## Protein changes in Physcomitrium patens moss after mild heat priming

Whole tissue of the moss Physcomitrium patens was given a mild, sub-damaging heat-priming treatment and compared with moss kept at normal temperature. Priming of this kind induces heat-shock proteins, molecular chaperones that keep heat-labile proteins functional and underlie acquired thermotolerance, the ability to survive a later, more severe heat stress. Proteins were measured by label-free mass spectrometry after in-gel digestion.

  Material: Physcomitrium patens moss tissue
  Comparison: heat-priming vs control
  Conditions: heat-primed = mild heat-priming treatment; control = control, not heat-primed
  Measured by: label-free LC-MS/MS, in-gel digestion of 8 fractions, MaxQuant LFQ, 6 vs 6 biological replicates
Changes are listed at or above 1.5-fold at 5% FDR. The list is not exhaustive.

Of 6205 proteins compared, 22 were higher and 44 lower in “heat-primed” than in “control”.

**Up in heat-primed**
symbol,description,organism,fold_change,replicates_agreeing
PHYPADRAFT_220338,SHSP domain-containing protein,Physcomitrium patens,150-fold,6/6
PHYPADRAFT_81689,Uncharacterized protein,Physcomitrella patens,45-fold,6/6
PHYPADRAFT_72790,SHSP domain-containing protein,Physcomitrium patens,23-fold,6/6
PHYPADRAFT_174654,SHSP domain-containing protein,Physcomitrium patens,22-fold,6/6
PHYPADRAFT_216427,SHSP domain-containing protein,Physcomitrium patens,19-fold,6/6
PHYPADRAFT_133671,SHSP domain-containing protein,Physcomitrium patens,12-fold,6/6
PHYPADRAFT_96217,Uncharacterized protein,Physcomitrium patens,5.8-fold,6/6
PHYPADRAFT_213039,SHSP domain-containing protein,Physcomitrium patens,5.7-fold,6/6
PHYPADRAFT_113859,SHSP domain-containing protein,Physcomitrium patens,4.4-fold,6/6
PHYPADRAFT_184687,Uncharacterized protein ycf23,Physcomitrium patens,4.2-fold,6/6
PHYPADRAFT_123116,Phenylalanine ammonia-lyase,Physcomitrella patens,3.7-fold,6/6
PHYPADRAFT_176961,Phenylalanine ammonia-lyase,Physcomitrella patens,2.9-fold,6/6
PHYPADRAFT_196577,monodehydroascorbate reductase (NADH),Physcomitrium patens,2.6-fold,6/6
PHYPADRAFT_224802,Predicted protein,Physcomitrella patens,2.3-fold,6/6
PHYPADRAFT_181734,Phenylalanine ammonia-lyase,Physcomitrella patens,2.2-fold,6/6
PHYPADRAFT_205434,SHSP domain-containing protein,Physcomitrium patens,2-fold,6/6
PHYPADRAFT_211424,Predicted protein,Physcomitrella patens,1.9-fold,6/6
PHYPADRAFT_145746,Glucose-6-phosphate isomerase,Physcomitrium patens,1.7-fold,6/6
PHYPADRAFT_119751,Mg-protoporphyrin IX chelatase,Physcomitrium patens,1.6-fold,6/6
Per1,Uncharacterized protein,Physcomitrium patens,1.5-fold,6/6

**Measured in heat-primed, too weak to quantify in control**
gene,protein_name,replicates_detected
PHYPADRAFT_38520,Predicted protein,6/6
PHYPADRAFT_166260,Predicted protein,5/6

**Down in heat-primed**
gene,protein,matched_species,fold_change,replicates_agreeing
PHYPADRAFT_120588,Purple acid phosphatase,Physcomitrella patens,16-fold,5/5
PHYPADRAFT_196919,Uncharacterized protein,Physcomitrium patens,6.9-fold,6/6
PHYPADRAFT_122530,Malate synthase,Physcomitrella patens,6.2-fold,6/6
PHYPADRAFT_216441,Uncharacterized protein,Physcomitrium patens,5.6-fold,6/6
PHYPADRAFT_201470,Predicted protein,Physcomitrella patens,5.4-fold,2/2
PHYPADRAFT_195709,Protein kinase domain-containing protein,Physcomitrium patens,5.2-fold,6/6
PHYPADRAFT_135249,Predicted protein,Physcomitrella patens,5.1-fold,5/5
PHYPADRAFT_109137,Predicted protein,Physcomitrella patens,4.5-fold,5/5
VPE-gamma,Uncharacterized protein,Physcomitrella patens,4.4-fold,6/6
PHYPADRAFT_153950,Purple acid phosphatase,Physcomitrella patens,3.6-fold,6/6
PHYPADRAFT_143194,Predicted protein,Physcomitrella patens,3.5-fold,6/6
PHYPADRAFT_198150,Uncharacterized protein,Physcomitrium patens,3.4-fold,6/6
PHYPADRAFT_204939,Alliinase C-terminal domain-containing protein,Physcomitrium patens,3.3-fold,6/6
PHYPADRAFT_173539,Predicted protein,Physcomitrium patens,3.3-fold,6/6
PHYPADRAFT_181898,Purple acid phosphatase,Physcomitrella patens,3.2-fold,6/6
PHYPADRAFT_209158,Uncharacterized protein,Physcomitrium patens,3.2-fold,5/5
PHYPADRAFT_148437,Predicted protein,Physcomitrella patens,3-fold,6/6
PHYPADRAFT_67109,Predicted protein,Physcomitrella patens,2.9-fold,6/6
PHYPADRAFT_126361,Uncharacterized protein,Physcomitrella patens,2.7-fold,6/6
PHYPADRAFT_130922,Predicted protein,Physcomitrella patens,2.7-fold,6/6
PHYPADRAFT_142571,Predicted protein,Physcomitrella patens,2.6-fold,5/5
PHYPADRAFT_208202,Hemoglobin,Physcomitrium patens,2.6-fold,6/6
PHYPADRAFT_139466,Predicted protein,Physcomitrella patens,2.6-fold,5/5
PHYPADRAFT_5170,Predicted protein,Physcomitrella patens,2.5-fold,6/6
PBP,Penicillin-binding protein,Physcomitrella patens,2.3-fold,6/6
PHYPADRAFT_115428,Predicted protein,Physcomitrella patens,2.1-fold,6/6
PHYPADRAFT_152498,Predicted protein,Physcomitrella patens,2.1-fold,6/6
PHYPADRAFT_127261,Predicted protein,Physcomitrella patens,2-fold,5/5
PHYPADRAFT_135392,Predicted protein,Physcomitrella patens,2-fold,6/6
PHYPADRAFT_89421,Ubiquinol oxidase,Physcomitrella patens,2-fold,6/6
PHYPADRAFT_209899,Peptidase C1A papain C-terminal domain-containing protein,Physcomitrium patens,1.9-fold,6/6
PHYPADRAFT_187098,Purple acid phosphatase,Physcomitrium patens,1.9-fold,6/6
PHYPADRAFT_23950,Predicted protein,Physcomitrella patens,1.8-fold,6/6
PHYPADRAFT_191272,Alpha-dioxygenase,Physcomitrium patens,1.8-fold,6/6
PHYPADRAFT_112874,Predicted protein,Physcomitrella patens,1.7-fold,6/6
rpl2,Large ribosomal subunit protein uL2c,Physcomitrium patens,1.7-fold,6/6
PHYPADRAFT_175716,PsbP C-terminal domain-containing protein,Physcomitrium patens,1.7-fold,6/6
PHYPADRAFT_119166,Sucrose synthase,Physcomitrella patens,1.7-fold,6/6
PHYPADRAFT_111758,Predicted protein,Physcomitrella patens,1.7-fold,6/6
PHYPADRAFT_121352,Purple acid phosphatase,Physcomitrella patens,1.6-fold,6/6
PHYPADRAFT_161313,Predicted protein,Physcomitrella patens,1.6-fold,6/6
PHYPADRAFT_123059,Predicted protein,Physcomitrella patens,1.6-fold,6/6
PHYPADRAFT_172360,AAA+ ATPase domain-containing protein,Physcomitrium patens,1.6-fold,6/6

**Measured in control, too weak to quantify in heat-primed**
gene,protein_name,replicates_detected
PHYPADRAFT_83534,Predicted protein,6/6

Most of the strongly increased proteins carry a small heat-shock protein (sHSP, HSP20-family) domain, some rising more than tenfold, consistent with the classical chaperone response to heat. Several phenylalanine ammonia-lyases, which catalyse the entry step of phenylpropanoid metabolism, and a monodehydroascorbate reductase of the ascorbate antioxidant cycle also increase. Decreases include several purple acid phosphatases and malate synthase, an enzyme of the glyoxylate cycle.